Homo sapiens RAD51AP1 – RAD51-associated protein 1

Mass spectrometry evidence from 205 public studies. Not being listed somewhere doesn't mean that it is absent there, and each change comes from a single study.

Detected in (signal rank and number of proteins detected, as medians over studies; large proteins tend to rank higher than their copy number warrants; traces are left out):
- EBC-1 cells | rank 1400 of 7100 (1 study)
- HEL cells | rank 1300 of 5500 (1 study)
- LPS141 cells | rank 1500 of 6600 (1 study)
- NT2-D1 cells | rank 1500 of 4800 (1 study)
- Flp-In T-REx 293 cells | rank 2000 of 8300 (1 study)
- SEM cells | rank 2200 of 8100 (1 study)
- K029A cells | rank 2200 of 6600 (1 study)
- QBI-293 cells | rank 2300 of 7000 (1 study)
- LM2 cells | rank 2800 of 7400 (1 study)
- Caco-2 cells | rank 2900 of 6800 (3 studies, 2200 to 4900)
- U937 cells | rank 2600 of 5200 (2 studies, 1800 to 3400)
- 293T cells (Homo sapiens with Severe acute respiratory syndrome coronavirus 2) | rank 3300 of 7600 (1 study)
- 293T cells | rank 3300 of 7600 (1 study)
- embryoid bodies | rank 3700 of 9500 (1 study)
- Huh7 cells | rank 3600 of 9000 (4 studies, 3500 to 5600)
- AML cells | rank 3000 of 5700 (1 study)
- KM12 cells | rank 3200 of 6700 (1 study)
- embryonic stem cells | rank 3800 of 9000 (3 studies, 3000 to 4500)
- prostate cancer cells | rank 3900 of 9600 (1 study)
- A375 cells | rank 3600 of 8000 (3 studies, 2100 to 4300)
- Huh7 cells (Homo sapiens with Severe acute respiratory syndrome coronavirus 2) | rank 3500 of 7600 (1 study)
- RKO cells | rank 3500 of 7100 (2 studies, 3000 to 4000)
- MOLT-4 cells | rank 3300 of 6100 (1 study)
- AC16 cells | rank 3400 of 6500 (2 studies, 3000 to 3800)
- HEL92.1.7 cells | rank 3200 of 5800 (1 study)
- BeWo b30 cells | rank 2800 of 4000 (1 study)
- 22Rv1 cells | rank 3700 of 7300 (1 study)
- UT-7 cells | rank 3400 of 5900 (1 study)
- MDA-MB-231 cells | rank 3600 of 6700 (4 studies, 2600 to 5100)
- Merkel cell carcinoma xenograft tumor (Homo sapiens with Mus musculus) | rank 4600 of 11000 (1 study)
- MM.1S cells | rank 3700 of 6900 (4 studies, 3100 to 4300)
- HEK293T cells | rank 3800 of 7300 (15 studies, middle half 2600 to 4600)
- HaCaT cells (Homo sapiens with Human alphaherpesvirus 1) | rank 3500 of 5800 (1 study)
- HEK293 cells | rank 3900 of 7200 (23 studies, middle half 3200 to 4900)
- HMC3 cells | rank 4100 of 8100 (2 studies, 4000 to 4200)
- NALM-6 cells | rank 4200 of 8100 (1 study)
- RS4;11 cells | rank 3500 of 5800 (1 study)
- SW480 cells | rank 4100 of 7900 (5 studies, 3400 to 4800)
- SK-MEL-2 cells | rank 3800 of 6600 (1 study)
- SK-N-BE(2) cells | rank 4200 of 7600 (1 study)
- A2780 cells | rank 4200 of 7300 (1 study)
- induced pluripotent stem cells | rank 4300 of 7800 (6 studies, 3600 to 5500)
- HCT116 cells | rank 4500 of 8100 (8 studies, middle half 4100 to 5100)
- SK-MEL-147 cells | rank 4400 of 8000 (1 study)
- Flp-In 293 cells | rank 4400 of 7700 (1 study)
- MD55A3 cells | rank 4400 of 7700 (1 study)
- PL-21 cells | rank 3800 of 5700 (1 study)
- OCI-Ly1 cells | rank 4500 of 7900 (1 study)
- OPM-2 cells | rank 4600 of 8100 (1 study)
- Jurkat cells | rank 4400 of 7500 (5 studies, 3100 to 4800)
- melanoma cells | rank 4400 of 7400 (1 study)
- cancer cell lines | rank 4400 of 7300 (1 study)
- SW620 cells | rank 4400 of 7300 (2 studies, 3600 to 5200)
- KG-1a cells | rank 4000 of 6000 (1 study)
- Ishikawa cells | rank 4300 of 6800 (1 study)
- LS1034 cells | rank 4600 of 7900 (1 study)
- SK-MEL-28 cells | rank 5400 of 11000 (1 study)
- HAP1 cells | rank 4400 of 7100 (5 studies, 3800 to 6300)
- U2OS cells | rank 4600 of 7800 (4 studies, 3500 to 5800)
- JJN-3 cells | rank 4800 of 8400 (1 study)
- DLD-1 cells | rank 5100 of 9300 (2 studies, 4400 to 5700)
- LP-1 cells | rank 4700 of 8100 (1 study)
- GP2d cells | rank 4200 of 6200 (1 study)
- T-ALL cells | rank 4600 of 7500 (1 study)
- BLM cells | rank 4700 of 7700 (1 study)
- PANC-1 cells | rank 4800 of 8200 (2 studies, 4300 to 5400)
- HT-29 cells | rank 4600 of 7500 (3 studies, 1400 to 5600)
- SNU-C5 cells (Homo sapiens with Escherichia coli) | rank 5100 of 9100 (1 study)
- trophectoderm-like cells | rank 5000 of 8600 (1 study)
- HaCaT cells | rank 4700 of 7700 (2 studies, 3300 to 6100)
- A549-ACE2 cells | rank 4300 of 6300 (1 study)
- MCF-7 cells | rank 4600 of 7400 (2 studies, 4400 to 4800)
- VL-17A cells | rank 4200 of 6100 (1 study)
- MEL202 R625G-DEG cells | rank 4800 of 7900 (1 study)
- NCI-H929 cells | rank 5000 of 8500 (1 study)
- HEK293 Flp-In cells | rank 5000 of 8400 (1 study)
- MIA PaCa-2 cells | rank 4600 of 7400 (2 studies, 4000 to 5300)
- A549 cells | rank 4700 of 7600 (4 studies, 4300 to 5300)
- MelJuSo cells | rank 4500 of 6700 (1 study)
- SNU-C5 cells | rank 4900 of 8000 (1 study)
- MV4-11 cells | rank 5100 of 8400 (2 studies, 4200 to 6000)
- HepG2 cells | rank 4800 of 7500 (4 studies, 4000 to 5700)
- SUM159PT cells | rank 4800 of 7200 (1 study)
- RC-K8 cells | rank 5000 of 7800 (1 study)
- SW1990 cells | rank 4700 of 7000 (1 study)
- cultured breast cell line | rank 4700 of 6900 (1 study)
- K562 cells | rank 5000 of 7600 (4 studies, 3200 to 5700)
- neural progenitor cells | rank 4900 of 7500 (2 studies, 4700 to 5100)
- BT-20 cells | rank 5100 of 8100 (1 study)
- DAOY cells | rank 4800 of 7000 (1 study)
- A431 cells | rank 5100 of 7900 (1 study)
- T-REx-293 cells | rank 5400 of 8900 (1 study)
- Caco-2 cells (Homo sapiens with Severe acute respiratory syndrome coronavirus 2) | rank 5000 of 7400 (1 study)
- iPSC-derived cardiomyocytes | rank 6100 of 11000 (1 study)
- HT-1080 cells | rank 5500 of 8900 (1 study)
- foreskin fibroblasts | rank 5700 of 9000 (1 study)
- NCI-H1975 cells | rank 5400 of 7900 (1 study)
- SW1463 cells | rank 5700 of 8600 (1 study)
- SH-SY5Y cells | rank 6000 of 9500 (2 studies, 5600 to 6400)
- COR-L24 cells | rank 5700 of 8500 (1 study)
- 1321N1 cells | rank 6500 of 11000 (1 study)
- KYSE-270 cells | rank 5800 of 8300 (1 study)
- lymphoma cell lines | rank 6300 of 9100 (1 study)
- LS180 cells | rank 7100 of 11000 (1 study)

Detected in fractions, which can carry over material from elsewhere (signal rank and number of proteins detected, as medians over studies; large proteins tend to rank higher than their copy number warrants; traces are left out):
- Huh7 cells, nucleus | rank 1200 of 4200 (1 study)

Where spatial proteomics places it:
- nucleus | U2OS cells, NCI-H1568 cells, NCI-H2009 cells, HEK293 cells
- cytosol, including cytoskeleton (UniProt gives chromosome and nucleus) | HCC827 cells, NCI-H322 cells

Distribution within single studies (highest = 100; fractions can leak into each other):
- haematopoietic and lymphoid cancer cell lines 100, pancreas cancer cell lines 55, esophagus cancer cell lines 54, liver cancer cell lines 53, down to thyroid cancer cells 14
- HCC1954 cells 100, HCC1937 cells 81, HCC70 cells 68, HCC1187 cells 68, down to BT-549 cells 49
- BT-20 cells 100, SUM149PT cells 87, CAL-51 cells 86, HCC38 cells 69, down to MDA-MB-157 cells 41
- HCC1937 cells 100, MDA-MB-453 cells 71, HCC1599 cells 62, BT-549 cells 52, down to HCC2157 cells 39
- RKO cells 100, induced pluripotent stem cells 59, HT-29 cells 46
- COG-LL-394h cells 100, RPMI-8402 cells 74, HPB-ALL cells 73, SEM cells 69, down to TALL-104 cells 27
- HEK293T cells 100, Jurkat cells 57, CAL-33 cells 33, SK-N-AS cells 24
- HLE cells 100, HLF cells 82, Huh7 cells 76, Hep3B cells 57, down to SNU-182 cells 2
- LPS141 cells 100, SK-MEL-147 cells 49, BLM cells 41, Jurkat cells 35, down to MCF7 cells 13
- HLE cells 100, HLF cells 81, Huh7 cells 77, PH5CM-LTb1 cells 70, down to SNU-182 cells 2
- fractions of neural stem cells: nucleus 100, whole 15, cytosol 8

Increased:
- human 22Rv1 prostate cancer cells vs human RWPE-1 benign prostate epithelial cells; 22Rv1 prostate cancer cells vs benign RWPE-1 cells, both in MEM: 7.2× (n=3)
- human A1847 ovarian cancer cells; thalidomide-degrader-resistant vs parental: 2× (n=4)
- primary B cells isolated from human peripheral blood and cultured; EBV infection (2 days) vs uninfected: 1.6× (n=3)
- primary B cells isolated from human peripheral blood and cultured; EBV infection (4 days) vs uninfected: 7× (n=3)
- primary B cells isolated from human peripheral blood and cultured; EBV infection (7 days) vs uninfected: 5.2× (n=3)
- primary B cells isolated from human peripheral blood and cultured; EBV infection (14 days) vs uninfected: 5× (n=3)
- primary B cells isolated from human peripheral blood and cultured; EBV infection (28 days) vs uninfected: 4.7× (n=3)
- human clear cell renal cell carcinoma (ccRCC) cell line cells; STBD1 siRNA knockdown vs control siRNA: 1.8× (n=3)
- human HCT116 colorectal cancer cells; BRG1 knockout after 8 months vs early time point: 1.7× (n=2)
- human HT-1080 cells; NCGC-6782 (1 µM, 24 h) vs DMSO: 3.4× (n=4)
- human IMR90 lung fibroblasts; 8 uM Bortezomib (4 h) vs untreated, senescent cells: 1.5× (n=4)
- human induced pluripotent stem cells 201B7 vs human dermal fibroblasts HDF1388 in culture; iPSC 201B7 vs parental dermal fibroblasts: quantified only in iPSC (n=3)
- human K029A melanoma cells; pitavastatin plus GGPP vs pitavastatin alone, in BRAF-inhibitor resistant cells: 2× (n=3)
- early-stage non-small cell lung cancer tumours; squamous cell carcinoma vs adenocarcinoma: 1.5× (n=32)
- early-stage non-small cell lung cancer tumours; large cell carcinoma vs adenocarcinoma: 1.3× (n=22)
- early-stage non-small cell lung cancer tumours; large cell neuroendocrine carcinoma vs adenocarcinoma: 2× (n=10)
- human OPM2 multiple myeloma cells; 3 nM carfilzomib (16 h) vs DMSO: 1.9× (n=3)
- human PaTu-8902 pancreatic cancer cells; 5 uM brequinar (7 days) vs DMSO: 1.3× (n=3)
- human PC3 prostate cancer cells vs human RWPE-1 benign prostate epithelial cells; PC3 prostate cancer cells vs benign RWPE-1 cells, both in MEM: 3.4× (n=3)
- human PSN1 pancreatic cancer cells; JNJ-64619178 plus indisulam (96 h) vs DMSO: 1.6× (n=8)
- human RWPE-1 benign prostate epithelial cells; KSFM vs MEM culture medium in RWPE-1 cells: 4.7× (n=3)
- human SW620 colorectal adenocarcinoma cells expressing HLA-A*03:01; chemotherapy vs DMSO: 1.6× (n=3)
- human U251 glioblastoma cells under continuous temozolomide treatment; temozolomide for 21 days vs untreated: 1.6× (n=5)

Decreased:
- human A375 melanoma cells; gemcitabine plus JNK-IN-8 vs gemcitabine alone: 1.5× (n=3)
- human A375 melanoma cells; vemurafenib (24 h) vs untreated: 2.8× (n=3)
- human A375 melanoma cells; riboflavin-deficient vs 1 µM riboflavin medium, 144 h: 2.5× (n=5)
- human A431 epidermoid carcinoma cells; gefitinib (48 h) vs untreated, both with control siRNA: 1.8× (n=3)
- human A431 epidermoid carcinoma cells; gefitinib (48 h) vs untreated, both with BCL6 siRNA: 1.3× (n=3)
- human A549 cells; influenza A virus infection (18 h) vs mock: quantified only in mock (n=3)
- human A549-ACE2 cells; SARS-CoV-2 infection (24 h) vs mock: 2.2× (n=4)
- human A549-ACE2 cells; SARS-CoV-2 infection (24 h) vs uninfected: 1.3× (n=2)
- human ALL-SIL T-cell acute lymphoblastic leukemia cells; triciribine (6 h) vs DMSO (6 h): 1.4× (n=4)
- cultured human cells; Toxoplasma gondii infection vs uninfected: quantified only in uninfected (n=6)
- cultured human cells; covalent PIN1 inhibitor CL41 vs DMSO: 1.5× (n=2)
- cultured human cells (FamC set); Torin plus ATR inhibitor vs Torin alone: 1.4× (n=4)
- cultured human cells (FamB set); Torin plus ATR inhibitor vs Torin alone: 1.6× (n=4)
- embryoid bodies differentiated from human HS980 embryonic stem cells vs human HS980 embryonic stem cells; embryoid body differentiation vs undifferentiated stem cells: 1.3× (n=3)
- FACS-sorted erythroid cells from in vitro differentiation of human CD34+ hematopoietic stem and progenitor cells; orthochromatic stage vs polychromatophilic stage: 1.8× (n=4)
- patient-derived GNS166 glioma stem cells cultured as adherent neural stem cell cultures; 5 µM FRB44 vs untreated: quantified only in Control (n=4)
- patient-derived GNS166 glioma stem cells cultured as adherent neural stem cell cultures; 5 µM FRB56 vs untreated: quantified only in Control (n=4)
- human HCC827 lung adenocarcinoma cells; gefitinib-resistant HCC827/GR vs parental HCC827: quantified only in HCC827 parental (n=3)
- human HEK293 cells; BI03058451 (1 µM, 24 h) vs DMSO: 2.1× (n=3)
- human HEK293 cells; cycloheximide (100 µg/ml, 24 h) vs DMSO: 2× (n=3)
- human HEK293 cells; CC-885 (1 µM, 24 h) vs DMSO: 2× (n=3)
- human HEK cells with inducible His-tagged SPG7; doxycycline-induced SPG7 E409Q vs uninduced (DMSO): 1.8× (n=5)
- human HT-1080 fibrosarcoma cells; RSL3 vs vehicle (DMSO): 1.6× (n=3)
- human HT29 colorectal cancer cells; PHD2 and GSTP1 double knockout vs control: 3.1× (n=3)
- human Huh7 hepatoma cells; MERS-CoV infection (24 h) vs mock: 1.5× (n=3)
- NP-40-soluble fraction of human IMR90 lung fibroblasts; replicative senescent vs proliferative, both ATP-supplemented: 3.5× (n=4)
- total lysate of human IMR90 lung fibroblasts; replicative senescent vs proliferative: quantified only in Proliferative (n=4)
- proliferative early-passage human IMR90 lung fibroblasts; Inflachromene (5 days) vs untreated: quantified only in untreated (n=3)
- proliferative early-passage human IMR90 lung fibroblasts; DMAG-17 (3 days) vs untreated: 3.6× (n=3)
- proliferative early-passage human IMR90 lung fibroblasts; serum starvation (0.01% FBS, 1 day) vs complete medium: quantified only in untreated (n=3)
- proliferative early-passage human IMR90 lung fibroblasts; hydrogen peroxide (2 h, lysed 24 h later) vs untreated: quantified only in untreated (n=3)
- human IMR90 lung fibroblasts; replicative senescent vs proliferative cells: 1.5× (n=4)
- human IMR90 lung fibroblasts; replicative senescence vs proliferative cells: 2.4× (n=4)
- human IMR90 lung fibroblasts; replicative senescence vs proliferative: 1.7× (n=4)
- human hiPSC-derived Ngn2-induced neurons vs human hiPSCs; Ngn2-induced neurons (18 days) vs hiPSCs: quantified only in hiPSC (n=2)
- H9 human embryonic stem cells differentiating into induced neurons by NGN2 induction; day 2 vs day 0 of neuronal differentiation: 1.5× (n=2)
- H9 human embryonic stem cells differentiating into induced neurons by NGN2 induction; day 4 vs day 0 of neuronal differentiation: 2.6× (n=2)
- H9 human embryonic stem cells differentiating into induced neurons by NGN2 induction; day 6 vs day 0 of neuronal differentiation: 2.8× (n=2)
- H9 human embryonic stem cells differentiating into induced neurons by NGN2 induction; day 8 vs day 0 of neuronal differentiation: 3.8× (n=2); this study has 2 more such comparisons
- human iPSC-derived cells carrying doxycycline-inducible NGN2, cultured feeder-free; day 7 of neuronal induction vs undifferentiated iPSCs: quantified only in iPSC (n=3)
- human iPSC-derived cells carrying doxycycline-inducible NGN2, cultured feeder-free; day 14 of neuronal induction vs undifferentiated iPSCs: quantified only in iPSC (n=3)
- human KOLF2.1J iPSCs differentiated into neurons in culture; day 3 of neuronal differentiation vs undifferentiated iPSCs: 3.1× (n=5)
- human KOLF2.1J iPSCs differentiated into neurons in culture; day 10 of neuronal differentiation vs undifferentiated iPSCs: quantified only in day 0 (n=5)
- human KOLF2.1J iPSCs differentiated into neurons in culture; day 14 of neuronal differentiation vs undifferentiated iPSCs: quantified only in day 0 (n=5)
- human NGN3-inducible iPSC-derived neurons (NGN3m line) differentiated in culture; day 5 vs day 0 of doxycycline-induced NGN3 differentiation: quantified only in Day 0 (n=3)
- human NGN3-inducible iPSC-derived neurons (NGN3m line) differentiated in culture; day 5 vs day 3 of doxycycline-induced NGN3 differentiation: quantified only in Day 3 (n=3)
- human Ff-I01 iPSCs differentiated into hepatocyte-like cells in 2D culture; day 4 of differentiation vs day 0 iPSCs: 4.6× (n=2)
- human Ff-I01 iPSCs differentiated into hepatocyte-like cells in 2D culture; day 7 of differentiation vs day 0 iPSCs: 4.8× (n=3)
- human Ff-I01 iPSCs differentiated into hepatocyte-like cells in 2D culture; day 9 of differentiation vs day 0 iPSCs: 4.1× (n=3)
- human Ff-I01 iPSCs differentiated into hepatocyte-like cells in 2D culture; day 11 of differentiation vs day 0 iPSCs: 6.2× (n=3); this study has 3 more such comparisons
- human Jurkat T cells; activation for 18 h vs unstimulated: 1.5× (n=3)
- human K029A melanoma cells; pitavastatin (24 h) vs DMSO, in BRAF-inhibitor resistant cells: 2.2× (n=3)
- chronically BRAF-inhibitor adapted human K029A melanoma cells; pitavastatin (24 h) vs DMSO, in LacZ-expressing cells: 1.7× (n=3)
- human K562 cells; 10-fold excess cysteine vs complete medium (24 h): 1.7× (n=4)
- human MDA-MB-231 breast cancer cells; palbociclib (7 days) vs DMSO, in serum-containing medium: 3× (n=2)
- human MDA-MB-231 breast cancer cells; palbociclib (7 days) vs DMSO, serum-free medium for the last 24 h: 2.5× (n=3)
- human MDA-MB-231 triple-negative breast cancer cells; radioresistant vs parental (radiosensitive): 2.1× (n=3)
- human MM.1S multiple myeloma cells; palbociclib (24 h) vs DMSO: 2.5× (n=2)
- human MM.1S multiple myeloma cells; YKL-06-102 (24 h) vs DMSO: 2.4× (n=2)
- human MM1.S multiple myeloma cells; dexamethasone vs solvent control: 1.6× (n=4)
- human MM1.S multiple myeloma cells; dexamethasone plus spironolactone 10 µM vs solvent control: 1.8× (n=4)
- human MM.1S multiple myeloma cells; E14 (1 µM, 18 h) vs DMSO: 1.7× (n=4)
- human NB1 neuroblastoma cells; ALKAL2 with lorlatinib vs ALKAL2 alone, 24 h: 1.4× (n=2)
- human NCI-H1944 lung adenocarcinoma cells; IFN-γ (48 h) vs no IFN-γ, both with negative control siRNA: 1.5× (n=3)
- human NCI-H1944 lung adenocarcinoma cells; IFN-γ (24 h) vs no IFN-γ, both with PTP4A1 siRNA: 1.4× (n=3)
- human NCI-H1944 lung adenocarcinoma cells; IFN-γ (48 h) vs no IFN-γ, both with PTP4A1 siRNA: 2.1× (n=3)
- human NCI-H660 cells; compound T (48 h) vs DMSO: 2.3× (n=3)
- human OMM2.5 uveal melanoma cells expressing Cas9 with a doxycycline-inducible CDS2 sgRNA; doxycycline-induced CDS2 knockout vs DMSO vehicle: 3.5× (n=3)
- human OV81.2 ovarian cancer cells; wheldone (1 µM, 24 h) vs DMSO: 1.6× (n=3)
- human PANC-1 pancreatic cancer cells; RMC-7977 (24 h) vs DMSO: 1.8× (n=3)
- human PANC-1 pancreatic cancer cells; RMC-7977 (168 h) vs DMSO: 2× (n=3)
- human PaTu-8988T pancreatic cancer cells; 5 uM brequinar (24 h) vs DMSO: 1.4× (n=3)
- human SH-SY5Y neuroblastoma cells; differentiated vs undifferentiated, wild type: 1.9× (n=3)
- human SKBR3 cells; 10-fold excess cysteine vs complete medium (24 h): 1.8× (n=3)
- human SK-MEL-2 melanoma cells; CDS2 knockout vs control sgRNA: 1.7× (n=4)
- human SW1222 colorectal cancer cells; hypoxia vs normoxia, both at pH 7.4: 1.9× (n=3)
- human SW1222 colorectal cancer cells; hypoxia vs normoxia, both at pH 6.4: 7.4× (n=3)
- human SW1222 colorectal cancer cells; acidic pH 6.4 vs pH 7.4, both in hypoxia: 4.6× (n=3)
- human SW620 colorectal adenocarcinoma cells vs human SW480 colorectal adenocarcinoma cells; SW620 vs SW480 cells: 1.5× (n=3)
- human SW620 colorectal adenocarcinoma cells; Pladienolide B (1.5 nM, 48 h) vs untreated: 1.4× (n=3)
- small extracellular vesicles from human triple-negative breast cancer cells; chloroquine vs untreated: 1.4× (n=3)
- human U2OS osteosarcoma cells; Nutlin-3a (24 h) vs DMSO, in parental cells: 5.6× (n=10)
- human U2OS osteosarcoma cells; Nutlin-3a (24 h) vs DMSO, in RFX7 knock-out cells: 5.9× (n=10)
- human VL-17A cells (HepG2 derivative overexpressing alcohol dehydrogenase and CYP2E1); 100 mM ethanol for 48 h vs untreated: 3.6× (n=5)

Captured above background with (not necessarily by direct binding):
- streptavidin pull-downs from human HEK293 cells; EHMT2-BirA*Flag pull-down vs BirA*Flag alone: 5.9× (n=3)

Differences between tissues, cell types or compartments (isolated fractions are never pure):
- Homo sapiens; foreskin fibroblasts vs H9 embryonic stem cells: 1.6× lower (n=3)
- Homo sapiens; foreskin fibroblasts vs HS980 embryonic stem cells: 1.6× lower (n=3)
- Homo sapiens; immortalized HCMEC/D3 cells vs primary HBMVEC: 6.3× higher (n=3)
- Homo sapiens; HepG2 cells vs PH5CH hepatocytes: 2.9× lower (n=3)
- Homo sapiens; HLE cells vs PH5CH hepatocytes: 1.9× higher (n=3)
- human neural stem cells; nucleus vs whole cell input: 5.4× higher (n=4)
- human neural stem cells; nucleus vs cytosol: 11× higher (n=4)
- Homo sapiens; RKO cells vs iPSCs: 1.6× higher (n=3)

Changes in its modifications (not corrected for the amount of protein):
- S120 phosphorylation (Q96B01): human 59M ovarian cancer cells; carboplatin vs untreated, control siRNA: 2.3× higher (n=4)
- S120 phosphorylation (Q96B01): human BL-2 Burkitt lymphoma cells; 30 min anti-IgM stimulation vs unstimulated, both with DMSO solvent: 1.6× lower (n=2)
- S120 phosphorylation (Q96B01): human HCT116 cells; Salmonella infection (30 min) vs uninfected: 1.9× lower (n=3)
- S120 phosphorylation (Q96B01): human HCT116 cells; Salmonella infection for 2 h vs 30 min: 1.5× higher (n=3)
- S120 phosphorylation (Q96B01): human OVCAR5 ovarian cancer cells; cisplatin for 24 h vs untreated, V5 control cells: 2.8× higher (n=4)
- S120 phosphorylation (Q96B01): human OVCAR5 ovarian cancer cells; cisplatin for 24 h vs untreated, V5-CT45 cells: 3.4× higher (n=4)
- S120 phosphorylation (Q96B01): human pancreatic ductal adenocarcinoma cells; copanlisib (24 h) vs vehicle control (24 h): 2.2× lower (n=3)
- S120 phosphorylation (Q96B01): human pancreatic ductal adenocarcinoma cells; copanlisib plus subasumstat (24 h) vs vehicle control (24 h): 1.9× lower (n=3)
- S120 phosphorylation (Q96B01): human U2OS osteosarcoma cells; ionizing irradiation vs untreated, urea lysis: 5.5× higher (n=3)
- S120 phosphorylation (Q96B01): human U2OS osteosarcoma cells; ionizing irradiation vs untreated, RNA-Bee lysis: 6.3× higher (n=3)
- S19 phosphorylation (Q96B01): human OVCAR5 ovarian cancer cells; cisplatin for 24 h vs untreated, V5-CT45 cells: 1.9× higher (n=4)
- S19 and/or S21 phosphorylation (Q96B01): human MM.1S multiple myeloma cells; 18 nM carfilzomib (24 h) vs DMSO: 5× lower (n=3)
- S21 phosphorylation (Q96B01): human OVCAR5 ovarian cancer cells; cisplatin for 24 h vs untreated, V5-CT45 cells: 2.3× higher (n=4)
- S241 phosphorylation (Q96B01): human BL-2 Burkitt lymphoma cells; 30 min anti-IgM stimulation vs unstimulated, both with DMSO solvent: 1.4× higher (n=2)
- S241 phosphorylation (Q96B01): human NCI-H358 lung cancer cells; MRTX1257 (24 h) vs DMSO: 1.8× lower (n=4)
- S241 phosphorylation (Q96B01): human retinal pigment epithelial cells; okadaic acid vs untreated: 1.7× lower (n=3)
- S280 phosphorylation (Q96B01): human BL-2 Burkitt lymphoma cells; 30 min anti-IgM stimulation vs unstimulated, both with DMSO solvent: 2× lower (n=2)
- S294 phosphorylation (Q96B01): human BL-2 Burkitt lymphoma cells; 30 min anti-IgM stimulation vs unstimulated, both with DMSO solvent: 1.6× lower (n=2)
- S294 phosphorylation (Q96B01): human NCI-H358 lung cancer cells; MRTX1257 (24 h) vs DMSO: 1.9× lower (n=4)
- S294 phosphorylation (Q96B01): human MIA PaCa-2 pancreatic cancer cells; MRTX1257 (24 h) vs DMSO: 2.3× lower (n=4)
- S294 phosphorylation (Q96B01): human MIA PaCa-2 cells; 10% serum (10 min) vs untreated: 34× lower (n=4)
- S294 phosphorylation (Q96B01): human retinal pigment epithelial cells; okadaic acid vs untreated: 1.3× lower (n=3)
- S294 phosphorylation (Q96B01): human pluripotent stem cells differentiating into cerebral organoids; 4 days vs 0 min of differentiation: 2.2× lower (n=4)
- S294 phosphorylation (Q96B01): human pluripotent stem cells differentiating into cerebral organoids; 8 days vs 0 min of differentiation: 2.1× lower (n=4)
- S318 phosphorylation (Q96B01): human BL-2 Burkitt lymphoma cells; 30 min anti-IgM stimulation vs unstimulated, both with DMSO solvent: 2.5× lower (n=2)
- S318 phosphorylation (Q96B01): human pluripotent stem cells differentiating into cerebral organoids; 4 days vs 0 min of differentiation: 1.3× lower (n=4)
- S318 phosphorylation (Q96B01): human pluripotent stem cells differentiating into cerebral organoids; 8 days vs 0 min of differentiation: 1.5× lower (n=4)
- S327 phosphorylation (Q96B01): human RPE1 epithelial cells; DYRK1B-SFB overexpression (doxycycline, 36 h) vs DYRK1B control line: 4.1× lower (n=2)
- S327 phosphorylation (Q96B01): human RPE-1 retinal pigment epithelial cells; DYRK1A(WT)-SFB overexpression vs parental: 3.7× lower (n=4)
- S327 phosphorylation (Q96B01): human RPE-1 retinal pigment epithelial cells; kinase-dead DYRK1A(K188R)-SFB vs wild-type DYRK1A-SFB overexpression: 3.4× higher (n=4)
- T66 phosphorylation (Q96B01): human Jurkat T cells; activation for 15 min vs unstimulated: 1.6× lower (n=3)
- T66 phosphorylation (Q96B01): human Jurkat T cells; activation for 6 h vs unstimulated: 1.8× lower (n=3)